Gallus gallus A0A1D5P3J7 (Pyr_redox_2 domain-containing protein)

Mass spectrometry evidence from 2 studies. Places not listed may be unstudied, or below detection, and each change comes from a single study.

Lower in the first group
chondrogenic micromass cultures from chicken embryonic limb bud chondroprogenitor cells | day 15 vs day 1 of chondrogenic culture | 1.9-fold (n=3)
chondrogenic micromass cultures from chicken embryonic limb bud chondroprogenitor cells | day 6 vs day 1 of chondrogenic culture | 1.8-fold (n=3)

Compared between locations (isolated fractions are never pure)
Gallus gallus embryo cells | migrasomes (trypsin) vs cell body | 2.3-fold higher (n=2)